# Macaca fascicularis Myosin heavy chain 11 (MYH11) [A0A2K5W551]

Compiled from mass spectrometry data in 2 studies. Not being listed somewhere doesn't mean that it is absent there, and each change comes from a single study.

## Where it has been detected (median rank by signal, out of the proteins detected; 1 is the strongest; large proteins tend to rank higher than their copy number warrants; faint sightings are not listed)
- liver	rank 830 of 4300 (1 study)
- spinal cord	rank 1700 of 5200 (1 study)
- cerebral cortex	rank 1800 of 5300 (1 study)